== erc1b (ELKS/RAB6-interacting/CAST family member 1b) in Danio rerio [A0A8M9PV00] ==

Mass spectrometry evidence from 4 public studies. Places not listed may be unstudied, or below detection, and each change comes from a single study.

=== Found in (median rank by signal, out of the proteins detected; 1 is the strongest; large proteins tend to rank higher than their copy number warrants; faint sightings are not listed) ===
* medulla oblongata — no. 12 of 580 (1 study)
* telencephalon — no. 57 of 700 (1 study)
* ventricle — no. 2500 of 5000 (1 study)
* atrium — no. 2700 of 5300 (1 study)
* larval trunk — no. 3800 of 6800 (1 study)

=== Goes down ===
* day 14 (stationary phase) vs day 8 (exponential phase) — zebrafish PAC2 embryonic cell line cultured cells — 3.9× (n=4)